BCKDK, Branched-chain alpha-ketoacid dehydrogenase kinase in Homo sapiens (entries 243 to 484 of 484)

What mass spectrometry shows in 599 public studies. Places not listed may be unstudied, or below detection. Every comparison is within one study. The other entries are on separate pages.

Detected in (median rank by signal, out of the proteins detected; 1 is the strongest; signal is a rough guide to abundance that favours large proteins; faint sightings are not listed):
* esophagus; rank 3500 of 5900 (2 studies, 3400 to 3600)
* bone marrow plasma cells; rank 3500 of 5900 (1 study)
* colon; rank 3400 of 5600 (2 studies, 2700 to 4200)
* COR-L24 cells; rank 4200 of 8500 (1 study)
* HUVEC; rank 4000 of 7500 (4 studies, 3300 to 5200)
* HEK293A cells; rank 3100 of 4400 (1 study)
* foreskin fibroblasts; rank 4400 of 9000 (1 study)
* OVCAR-8 cells; rank 3700 of 6300 (2 studies, 3300 to 4100)
* cancer cell lines; rank 3800 of 6600 (1 study)
* iPSC-derived dopaminergic neurons; rank 4300 of 8800 (1 study)
* AMO-1 cells; rank 3400 of 5300 (1 study)
* DLD-1 cells; rank 4400 of 8900 (3 studies, 3900 to 4500)
* white matter; rank 3900 of 6900 (1 study)
* A2780 cells; rank 4100 of 7600 (2 studies, 3600 to 4500)
* iPSC-derived retinal pigment epithelium; rank 4100 of 7600 (1 study)
* midbrain organoids; rank 3700 of 6300 (1 study)
* gastric cancer cell lines; rank 4100 of 7500 (1 study)
* MIA PaCa-2 cells; rank 3700 of 6100 (7 studies, 2700 to 4800)
* HL-60 cells; rank 3400 of 5400 (3 studies, 2000 to 3500)
* kidney tubular epithelial cells; rank 4500 of 9200 (1 study)
* cardiac organoids; rank 3400 of 5100 (2 studies, 2400 to 4300)
* synovial membrane; rank 4000 of 7000 (1 study)
* SET-2 cells; rank 3700 of 5900 (1 study)
* QBI-293 cells; rank 4000 of 7000 (1 study)
* HCT116 cells; rank 3900 of 6700 (13 studies, middle half 3400 to 4800)
* bone marrow mesenchymal stem cells; rank 3600 of 5500 (2 studies, 2500 to 4600)
* HMy2.C1R cells; rank 4200 of 7700 (1 study)
* blood outgrowth endothelial cells; rank 4400 of 8300 (1 study)
* iPSC-derived myoblasts; rank 3700 of 5700 (1 study)
* neural stem cells; rank 4400 of 8400 (2 studies, 3600 to 5200)
* SK-MEL-2 cells; rank 4400 of 8000 (1 study)
* embryonic stem cells; rank 4100 of 7100 (6 studies, 2000 to 4700)
* AC16 cells; rank 3900 of 6500 (2 studies, 3900 to 4000)
* skin organoid epidermis; rank 4100 of 7100 (1 study)
* cultured cancer cells; rank 4500 of 8300 (1 study)
* dentate gyrus; rank 3400 of 4900 (1 study)
* PC-3 cells; rank 4200 of 7500 (5 studies, 3000 to 4300)
* Huh7 cells; rank 4200 of 7400 (7 studies, 1600 to 6400)
* colorectal cancer organoids; rank 3900 of 6400 (1 study)
* SK-MEL-147 cells; rank 4400 of 8000 (1 study)
* 293T cells; rank 4300 of 7600 (1 study)
* U1 cells (Homo sapiens with Human immunodeficiency virus 1); rank 4000 of 6400 (1 study)
* jejunal mucosa; rank 4000 of 6400 (1 study)
* MCF10A cells; rank 4200 of 7400 (3 studies, 2900 to 4400)
* A375R cells; rank 3700 of 5600 (1 study)
* retinal pigment epithelium; rank 4200 of 7100 (1 study)
* SUM159PT cells; rank 3600 of 5400 (2 studies, 3600 to 3700)
* cerebral organoids; rank 4200 of 7200 (4 studies, 3100 to 4600)
* DU145 cells; rank 3900 of 6200 (2 studies, 3600 to 4200)
* U-87 MG cells; rank 4400 of 7900 (2 studies, 4300 to 4500)
* A549 cells; rank 4300 of 7400 (7 studies, 3000 to 4800)
* HUVEC-CS cells; rank 3800 of 5900 (1 study)
* A549 cells (Homo sapiens with Influenza A virus); rank 4700 of 8800 (2 studies, 4600 to 4700)
* A431 cells; rank 4400 of 7900 (1 study)
* CD4+ CAR-T cells; rank 3600 of 5100 (1 study)
* Huh7 cells (Homo sapiens with MERS coronavirus); rank 4200 of 6900 (1 study)
* Huh7 cells (Homo sapiens with SARS coronavirus); rank 4000 of 6500 (1 study)
* MDA-MB-468 cells; rank 4100 of 6700 (3 studies, 3400 to 5000)
* iPSC-derived midbrain dopaminergic neurons; rank 4200 of 6800 (2 studies, 3900 to 4400)
* A375 cells; rank 4300 of 7100 (4 studies, 3500 to 6000)
* KM12SM cells; rank 4100 of 6700 (1 study)
* SD-1 cells; rank 3800 of 5700 (1 study)
* HCCLM3 cells; rank 3900 of 5800 (1 study)
* lung endothelial cells; rank 4700 of 8500 (1 study)
* HCT-15 cells; rank 3700 of 5400 (1 study)
* 293T cells (Homo sapiens with Severe acute respiratory syndrome coronavirus 2); rank 4400 of 7600 (1 study)
* pancreatic tumor; rank 4600 of 8200 (2 studies, 4600 to 4700)
* OCI-AML5 cells; rank 3900 of 5900 (1 study)
* Caco-2 cells; rank 4400 of 7400 (1 study)
* iPSC-derived endothelial cells; rank 4200 of 6700 (1 study)
* K562 cells; rank 4400 of 7300 (10 studies, middle half 3700 to 4800)
* brain endothelial cells; rank 4800 of 8500 (1 study)
* lentoid bodies; rank 4800 of 8700 (1 study)
* SaOS-2 cells; rank 4300 of 7000 (1 study)
* LS180 cells; rank 5400 of 11000 (1 study)
* cultured breast cell line; rank 4400 of 6900 (1 study)
* lymphoma cell lines; rank 5000 of 9100 (1 study)
* kidney endothelial cells; rank 4800 of 8500 (1 study)
* H460 cells; rank 4300 of 6500 (1 study)
* Caco-2 cells (Homo sapiens with Severe acute respiratory syndrome coronavirus 2); rank 4500 of 7400 (1 study)
* liver endothelial cells; rank 4900 of 8400 (1 study)
* LPS141 cells; rank 4800 of 8200 (1 study)
* NB4 cells; rank 4100 of 6000 (1 study)
* SW620 cells; rank 4500 of 7200 (1 study)
* glioblastoma cells; rank 4500 of 7200 (3 studies, 3000 to 6500)
* Huh7 cells (Homo sapiens with Severe acute respiratory syndrome coronavirus 2); rank 4700 of 7600 (1 study)
* iPSC-derived neuronal cells; rank 4700 of 7600 (1 study)
* hepatic stellate cells; rank 4300 of 6400 (1 study)
* U937 cells; rank 4300 of 6400 (3 studies, 1900 to 4300)
* aortic endothelial cells; rank 5000 of 8600 (1 study)
* LS1034 cells; rank 4800 of 7900 (1 study)
* BLM cells; rank 4800 of 7700 (1 study)
* cardiac endothelial cells; rank 5000 of 8400 (1 study)
* HFFF-TERT fibroblasts (Homo sapiens with human cytomegalovirus); rank 4700 of 7300 (1 study)
* HAP1 cells; rank 4800 of 7400 (6 studies, 3200 to 5500)
* RC-K8 cells; rank 5000 of 7800 (1 study)
* KM12C cells; rank 4600 of 6800 (1 study)
* OCI-Ly1 cells; rank 5000 of 7900 (1 study)
* SEM cells; rank 5100 of 8100 (1 study)
* iPSC-derived astrocytes (Homo sapiens with JC polyomavirus); rank 4900 of 7600 (1 study)
* SW480 cells; rank 5200 of 8500 (3 studies, 3400 to 5500)
* KM12 cells; rank 4700 of 6700 (1 study)
* osteoblasts; rank 4900 of 7100 (1 study)
* giant cell tumor of bone cells; rank 4900 of 7000 (1 study)
* HFFF-TERT fibroblasts (Homo sapiens with Human betaherpesvirus 5); rank 5200 of 7800 (1 study)
* NALM-6 cells; rank 5300 of 8100 (1 study)
* PSN1 cells; rank 5700 of 8900 (1 study)
* mammary xenograft tumor (Homo sapiens with Mus musculus); rank 5500 of 8100 (1 study)
* colorectal tumor; rank 6200 of 10000 (1 study)
* medulloblastoma; rank 5700 of 8200 (1 study)

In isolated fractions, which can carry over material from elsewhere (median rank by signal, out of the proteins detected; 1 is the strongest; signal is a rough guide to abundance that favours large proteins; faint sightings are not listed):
* K562 cells, mitochondria; rank 480 of 3100 (1 study)
* HEK293 cells, mitochondria; rank 890 of 4800 (4 studies, 470 to 1600)
* liver, low-speed pellet; rank 860 of 3600 (1 study)
* HEK293T cells, mitochondria; rank 760 of 2700 (2 studies, 700 to 810)
* glioblastoma cells, mitochondria-associated membranes; rank 1300 of 7500 (1 study)
* HCT116 cells, mitochondria; rank 810 of 2700 (1 study)
* HEK293 cells, nucleoplasm; rank 1200 of 4000 (1 study)

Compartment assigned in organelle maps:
* mitochondrion; U2OS cells, NCI-H1975 cells, NCI-H2009 cells, Flp-In 293 cells, MRC-5 cells, fibroblasts, HFFF2 cells, liver, HEK293 cells, SGBS adipocytes, THP-1 cells, iNeurons

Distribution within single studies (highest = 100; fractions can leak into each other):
* biliary tract cancer cell lines 100, prostate cancer cell lines 75, autonomic ganglia cancer cell lines 74, soft tissue cancer cell lines 65, down to large intestine cancer cell lines 36
* BT-549 cells 100, HCC1937 cells 93, SK-BR-3 cells 85, HCC70 cells 71, down to HCC1187 cells 49
* HCC1419 cells 100, T47D cells 56, HCC38 cells 52, MCF7 cells 50, down to SUM149PT cells 29
* HCC2157 cells 100, HCC1937 cells 84, BT-549 cells 74, MDA-MB-453 cells 65, down to SUM185PE cells 46
* hepatocytes 100, Kupffer cells 22, hepatic stellate cells 5, liver sinusoidal endothelial cells 3
* COG-LL-356h cells 100, COG-LL-355h cells 83, COG-LL-394h cells 83, NALM-6 cells 70, down to MOLT-13 cells 31
* SU.86.86 cells 100, TT cells 95, KYSE-270 cells 68, COR-L24 cells 46
* SNU-182 cells 100, HLF cells 59, HLE cells 41, PLC/PRF/5 cells 34, down to Huh7 cells 10
* MCF7 cells 100, NCI-H1975 cells 95, NCI-H2030 cells 78, SK-MEL-2 cells 74, down to K562 cells 43
* LNCaP cells 100, RKO cells 51, HEK293 cells 26, MCF7 cells 25, down to Jurkat cells 6
* SNU-182 cells 100, HLF cells 58, HLE cells 41, PLC/PRF/5 cells 34, down to Huh7 cells 10
* NOMO-1 cells 100, MOLM-16 cells 86, K562 cells 46

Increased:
* 22Rv1 prostate cancer cells vs benign RWPE-1 cells, both in MEM [human 22Rv1 prostate cancer cells vs human RWPE-1 benign prostate epithelial cells]: 2.7-fold (n=3)
* EBV infection (4 days) vs uninfected [primary B cells isolated from human peripheral blood and cultured]: 1.5-fold (n=3)
* EBV infection (7 days) vs uninfected [primary B cells isolated from human peripheral blood and cultured]: 1.6-fold (n=3)
* EBV infection (14 days) vs uninfected [primary B cells isolated from human peripheral blood and cultured]: 1.7-fold (n=3)
* EBV infection (28 days) vs uninfected [primary B cells isolated from human peripheral blood and cultured]: 1.8-fold (n=3)
* adipogenic differentiation (14 days) vs undifferentiated [human bone marrow-derived mesenchymal stromal cells expanded in culture]: 4.3-fold (n=5)
* differentiated cells vs stem cells [differentiated epithelial cells of human colon organoids grown in vitro vs stem cells of human colon organoids grown in vitro]: 1.6-fold (n=3)
* 90 days of differentiation vs undifferentiated stem cells [human neocortex-derived neuroepithelial stem cell cultures]: 3.7-fold (n=3)
* 120 days of differentiation vs undifferentiated stem cells [human neocortex-derived neuroepithelial stem cell cultures]: 2.5-fold (n=2)
* rosiglitazone vs solvent control [adipocytes differentiated in culture from stromal vascular fraction cells of human subcutaneous adipose tissue]: 4.5-fold (n=7)
* TGFB1 (10 ng/mL, 48 h) vs untreated [human HCCLM3 hepatocellular carcinoma cells]: 1.5-fold (n=3)
* chronic heat stress 39 °C for 4 days vs 37 °C, wild type [human HEK293T cells]: 2.1-fold (n=3)
* chronic heat stress 39 °C for 4 days vs 37 °C, Hsp90β knockout [human HEK293T cells]: 1.5-fold (n=3)
* follistatin vs untreated [human embryonic stem cell-derived skeletal muscle myotubes (GENEA016 line) differentiated in culture]: 1.7-fold (n=3)
* day 60 vs day 5 of maturation, wild type [human iPSC-derived cardiomyocytes]: 2.4-fold (n=3)
* day 60 vs day 5 of maturation, cTnC D65A mutant [human iPSC-derived cardiomyocytes]: 3.2-fold (n=3)
* day 17 of differentiation vs day 0 iPSCs [human Ff-I01 iPSCs differentiated into hepatocyte-like cells in 2D culture]: 3.7-fold (n=2)
* day 21 of differentiation vs day 0 iPSCs [human Ff-I01 iPSCs differentiated into hepatocyte-like cells in 2D culture]: 2-fold (n=3)
* hepatocellular carcinoma vs intrahepatic cholangiocarcinoma on normal liver [fresh-frozen tumour tissue from patients with liver or bile duct cancers]: 3.8-fold (n=6)
* LNCaP prostate cancer cells vs benign RWPE-1 cells, both in MEM [human LNCaP prostate cancer cells vs human RWPE-1 benign prostate epithelial cells]: 2.5-fold (n=3)
* 10 nM R1881 vs ethanol vehicle [human LNCaP cells grown in charcoal-stripped serum medium]: 1.7-fold (n=3)
* CL1-5 cell line vs CL1-0 cell line [membrane proteins from human lung adenocarcinoma cell lines]: quantified only in CL1-5 (n=3)
* co-culture with neural progenitor cells vs spheroids alone [human MCF-7 breast cancer cells FACS-sorted from 3D spheroids]: 1.7-fold (n=4)
* E14 (1 µM, 18 h) vs DMSO [human MM.1S multiple myeloma cells]: 1.7-fold (n=4)
* 5 uM brequinar (24 h) vs DMSO [human PaTu-8988T pancreatic cancer cells]: 1.6-fold (n=3)
* doxycycline-induced EWSR1-FLI1 knockdown vs untreated [human RH-1 Ewing sarcoma cells with doxycycline-inducible EWSR1-FLI1 shRNA]: 1.7-fold (n=3)
* FT671 vs DMSO, undifferentiated [human SH-SY5Y neuroblastoma cells]: 2.2-fold (n=3)
* Semliki Forest virus infection vs mock [human THP-1 cells]: quantified only in SFV infected (n=4)
* PMA-differentiated M0 macrophages vs undifferentiated THP-1 monocytes [PMA-differentiated human THP-1 macrophages vs human THP-1 cells]: 3.2-fold (n=3)
* CPSF6 knockdown vs non-silencing control, both at 37 °C [human U-2 OS osteosarcoma cells]: 1.6-fold (n=4)
* CPSF6 knockdown vs non-silencing control, both at 32 °C [human U-2 OS osteosarcoma cells]: 1.6-fold (n=4)
* CPSF6 knockdown vs non-silencing control, both at 39 °C [human U-2 OS osteosarcoma cells]: 1.7-fold (n=4)
* TBXT-inhibiting DARPin D4 vs control DARPin E3_5, both with non-targeting sgRNA [human UM-Chor1 chordoma cells expressing Cas9]: 1.6-fold (n=3)

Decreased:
* CR-1-31-B (10 nM, 36 h) vs DMSO [human A375 melanoma cells]: 4.4-fold (n=4)
* CR-1-31-B (10 nM, 36 h) vs DMSO [BRAF-inhibitor-resistant human A375R melanoma cells selected with PLX4032]: 3.8-fold (n=4)
* SARS-CoV-2 infection (24 h) vs mock [human Calu-3 cells]: 1.4-fold (n=3)
* day 70 vs day 0 of differentiation [human cerebral organoids derived from stem cells]: 1.6-fold (n=4)
* day 120 vs day 0 of differentiation [human cerebral organoids derived from stem cells]: 1.8-fold (n=4)
* neoplastic parenchyma vs histologically healthy acinar parenchyma [microdissected parenchymal regions of pancreas from pancreatic ductal adenocarcinoma patients]: 4.6-fold (n=9)
* AAV5 triple transfection (72 h) vs mock transfection [human FreeStyle 293-F (HEK293) suspension cells]: 4-fold (n=3)
* YME1L siRNA vs control siRNA, in Tim8b knockout [mitochondria isolated from human HEK293 cells]: 1.5-fold (n=3)
* BI03058451 (1 µM, 24 h) vs DMSO [human HEK293 cells]: 1.3-fold (n=3)
* cycloheximide (100 µg/ml, 24 h) vs DMSO [human HEK293 cells]: 1.4-fold (n=3)
* CC-885 (1 µM, 24 h) vs DMSO [human HEK293 cells]: 1.4-fold (n=3)
* doxycycline-induced SPG7 E409Q vs uninduced (DMSO) [human HEK cells with inducible His-tagged SPG7]: 1.7-fold (n=5)
* chronic heat stress 39 °C for 1 day vs 37 °C, wild type [human HEK293T cells]: 1.6-fold (n=3)
* 25 µM mitragynine (24 h) vs DMSO vehicle [human HT-29 colorectal adenocarcinoma cells]: 2.3-fold (n=5)
* 10 µM DUBTAC A1 (48 h) vs DMSO [human Huh7 cells]: 1.5-fold (n=3)
* Ngn2-induced neurons (18 days) vs hiPSCs [human hiPSC-derived Ngn2-induced neurons vs human hiPSCs]: 8.4-fold (n=2)
* day 1 vs day 0 of neuronal differentiation [H9 human embryonic stem cells differentiating into induced neurons by NGN2 induction]: 1.4-fold (n=2)
* day 2 vs day 0 of neuronal differentiation [H9 human embryonic stem cells differentiating into induced neurons by NGN2 induction]: 1.4-fold (n=2)
* day 4 vs day 0 of neuronal differentiation [H9 human embryonic stem cells differentiating into induced neurons by NGN2 induction]: 1.5-fold (n=2)
* day 6 vs day 0 of neuronal differentiation [H9 human embryonic stem cells differentiating into induced neurons by NGN2 induction]: 1.6-fold (n=2)
* day 12 vs day 0 of neuronal differentiation [H9 human embryonic stem cells differentiating into induced neurons by NGN2 induction]: 1.7-fold (n=2)
* iPSC-derived endothelial cells (day 21) vs undifferentiated iPSCs [human iPSC-derived endothelial cells vs human induced pluripotent stem cells]: 2.4-fold (n=3)
* day 4 of differentiation vs day 0 iPSCs [human Ff-I01 iPSCs differentiated into hepatocyte-like cells in 2D culture]: 1.5-fold (n=2)
* day 7 of differentiation vs day 0 iPSCs [human Ff-I01 iPSCs differentiated into hepatocyte-like cells in 2D culture]: 1.5-fold (n=3)
* apical-out suspension culture vs Matrigel culture, both in differentiation medium for 6 days [human jejunal enteroids derived from adult stem cells]: 1.8-fold (n=4)
* MYLIP knockdown vs non-targeting control [lysosomes isolated by Lyso-IP from human K562 CRISPRi cells (total lysosomal extract)]: 1.3-fold (n=3)
* hepatocellular carcinoma tumor vs adjacent non-tumor tissue [liver tissue from patients with hepatocellular carcinoma]: 3.5-fold (n=124)
* hepatocellular carcinoma tumor vs matched adjacent non-tumor tissue [liver tissue of hepatocellular carcinoma patients]: 2.8-fold (n=8)
* lymphocyte-rich hepatocellular carcinoma vs adjacent normal tissue [formalin-fixed paraffin-embedded liver tissue from patients with hepatocellular carcinoma]: 2-fold (n=13)
* STARD7 shRNA knockdown vs control shRNA [human MCF7 breast cancer cells]: 3.1-fold (n=3)
* TR-57 (150 nM, 48 h) vs DMSO vehicle [human MDA-MB-231 triple-negative breast cancer cells]: 2-fold (n=11)
* acinar cell carcinoma vs normal [formalin-fixed paraffin-embedded pancreas tissue from people]: 2-fold (n=9)
* pancreatoblastoma vs normal [formalin-fixed paraffin-embedded pancreas tissue from people]: 2.1-fold (n=9)
* pancreatic ductal adenocarcinoma vs normal [formalin-fixed paraffin-embedded pancreas tissue from people]: 2-fold (n=9)
* 5 uM brequinar (7 days) vs DMSO [human PaTu-8902 pancreatic cancer cells]: 1.6-fold (n=3)
* signet ring carcinoma cells vs non-cancerous epithelial cells [laser-microdissected cells from formalin-fixed prostate tissue of a patient with signet ring cell carcinoma]: 1.8-fold (n=3)
* 10 µM TBBPA vs DMSO (4 days) [in vitro differentiated human SGBS adipocytes]: 1.5-fold (n=4)
* 10 µM TBBPA vs DMSO (8 days) [in vitro differentiated human SGBS adipocytes]: 1.7-fold (n=4)
* 10 µM TCBPA vs DMSO (8 days) [in vitro differentiated human SGBS adipocytes]: 1.6-fold (n=4)
* periprosthetic joint infection vs non-infectious arthroplasty failure [sonicate fluid from arthroplasty components removed at revision surgery from people]: 3.7-fold (n=24)
* acidic pH 6.4 vs pH 7.4, both in hypoxia [human SW1222 colorectal cancer cells]: 1.6-fold (n=3)
* DYRK1A knockdown (doxycycline 72 h) vs same cells without doxycycline [human U251 glioblastoma cells carrying doxycycline-inducible shRNA]: 1.9-fold (n=3)
* reconditioning with whole blood vs decellularized [tissue-engineered human veins]: 1.7-fold (n=15)
* TA shRNA knockdown vs wild type (10 days) [human WaGa Merkel cell carcinoma cells]: 1.7-fold (n=3)

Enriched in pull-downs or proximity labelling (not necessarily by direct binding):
* TMEM192-HA Lyso-IP of wild type cells vs cells without HA tag [anti-HA Lyso-IP from human ARPE19 cells]: quantified only in wild type (n=4)
* 3xFLAG-AMBRA1 pull-down vs 3xFLAG alone, both with pevonedistat [anti-FLAG pull-downs from human CHLA-266 atypical teratoid rhabdoid tumor cells]: 3.8-fold (n=5)
* PHB2-BirA*-Flag pull-down vs BirA*-Flag alone [streptavidin pull-downs from human cultured cells expressing BirA*-Flag fusions]: 3.1-fold (n=3)
* tcDNA phosphorothioate SSO pull-down vs beads alone [streptavidin bead pull-downs from lysates of differentiated human KM571 muscle cells]: 6.9-fold (n=3)
* tcDNA TSB-C1 pull-down vs beads alone [streptavidin bead pull-downs from lysates of differentiated human KM571 muscle cells]: 8.4-fold (n=3)
* tcDNA TSB-T3 pull-down vs beads alone [streptavidin bead pull-downs from lysates of differentiated human KM571 muscle cells]: 6.1-fold (n=3)
* IQGAP3 promoter region 2 DNA pull-down vs control pull-down [biotinylated DNA pull-downs from nuclear extracts of human glioblastoma stem cells]: 6-fold (n=2)
* One-STrEP-LGP2 pull-down vs One-STrEP-Cherry pull-down [Strep-tag pull-downs from human HEK293 cells]: 4.8-fold (n=3)
* TurboID-CFTR WT pull-down vs non-transfected cells [streptavidin pull-downs of biotinylated proteins from human HEK293 cells]: quantified only in TurboID-CFTR WT (n=4)
* EGFP-MAST1 truncation mast27 pull-down vs EGFP alone [GFP-Trap pull-downs from human HEK293 cells overexpressing EGFP-tagged constructs]: 11-fold (n=3)
* EGFP-MAST1 truncation mast116 pull-down vs EGFP alone [GFP-Trap pull-downs from human HEK293 cells overexpressing EGFP-tagged constructs]: 11-fold (n=3)
* Flag-p62 pull-down vs empty vector pull-down [anti-Flag pull-downs from human HEK293T cells]: 6.8-fold (n=3)
* AS25 monobody pull-down vs HA4 Y87A control monobody pull-down [streptavidin pull-downs with biotinylated monobodies from human K562 cell lysate]: quantified only in AS25 (n=3)

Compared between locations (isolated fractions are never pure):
* nucleus vs cytosol, resting cells [Homo sapiens CD4+ T cells]: 3.2-fold higher (n=3)
* membrane/organelle fraction vs cytosol, resting cells [Homo sapiens CD4+ T cells]: 3.4-fold higher (n=3)
* nucleus vs cytoplasm in mock-infected cells [Homo sapiens cultured cells]: 7.4-fold higher (n=4)
* nuclear vs cytoplasmic fraction, mock-infected [Homo sapiens foreskin fibroblasts]: 3.7-fold higher (n=3)
* nuclear fraction vs cytoplasmic fraction [Homo sapiens HEK293F cells]: 1.6-fold higher (n=4)
* hepatic stellate cells vs hepatocytes [Homo sapiens]: 16-fold lower (n=3)
* HLE cells vs PH5CH hepatocytes [Homo sapiens]: 1.9-fold higher (n=3)
* left atrium vs left ventricle [human heart tissue biopsies from patients undergoing mitral valve surgery]: 2.4-fold lower (n=3)
* liver sinusoidal endothelial cells vs hepatocytes [Homo sapiens]: 37-fold lower (n=3)
* nucleus vs whole cell input [human neural stem cells]: 1.6-fold higher (n=4)
* nucleus vs cytosol [human neural stem cells]: 2-fold higher (n=4)
* ductal organoids vs exocrine tissue [Homo sapiens]: 2.9-fold lower (n=2)
* islets vs exocrine tissue, non-pregnant [Homo sapiens]: 2.1-fold lower (n=6)
* fibroblast-like synoviocytes vs mesenchymal stromal cells [Homo sapiens]: 2.2-fold higher (n=5)

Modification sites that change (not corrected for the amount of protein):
* S31 phosphorylation (O14874): CT45 siRNA vs control siRNA, carboplatin [human 59M ovarian cancer cells]: 1.8-fold lower (n=4)
* S31 phosphorylation (O14874): copanlisib plus subasumstat (24 h) vs vehicle control (24 h) [human pancreatic ductal adenocarcinoma cells]: 1.5-fold higher (n=3)
* S31 phosphorylation (O14874): DYRK1A(WT)-SFB overexpression vs parental [human RPE-1 retinal pigment epithelial cells]: 1.3-fold higher (n=4)
* S31 phosphorylation (O14874): kinase-dead DYRK1A(K188R)-SFB vs wild-type DYRK1A-SFB overexpression [human RPE-1 retinal pigment epithelial cells]: 1.6-fold lower (n=4)
* S31 phosphorylation (O14874): 2 µM rosiglitazone vs solvent control [differentiated human SGBS adipocytes at day 12]: 4.8-fold higher (n=4)
* S31 phosphorylation (O14874): LB-100 (4 µM, 12 h) vs untreated [human SW-480 colorectal adenocarcinoma cells]: 2.5-fold lower (n=4)
* S33 phosphorylation (O14874): 2 µM rosiglitazone vs solvent control [differentiated human SGBS adipocytes at day 12]: 3.8-fold higher (n=4)
* S33 phosphorylation (O14874): differentiated adipocytes (solvent) vs preadipocytes [differentiated human SGBS adipocytes at day 12 vs human SGBS preadipocytes]: 2.4-fold higher (n=4)